# Mycobacterium tuberculosis Rv3729 – Possible transferase [O69696]

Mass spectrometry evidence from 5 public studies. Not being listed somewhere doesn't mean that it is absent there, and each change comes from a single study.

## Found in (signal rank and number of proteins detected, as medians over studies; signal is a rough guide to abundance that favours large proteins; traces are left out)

cultured cells [#1200 of 2300 (2 studies, 790 to 1600)]

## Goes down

corramycin (0.125x MIC, 5 d) vs DMSO — Mycobacterium tuberculosis H37Ra cells grown in 7H9 medium with OADC — 2.1x (n=4)
acid stress pH 4.5 vs pH 6.5 — cell lysate of Mycobacterium tuberculosis clinical isolate S169 cultures — 1.5x (n=3)
streptomycin and telaprevir vs streptomycin alone — cell pellets of Mycobacterium tuberculosis cultures — 1.7x (n=3)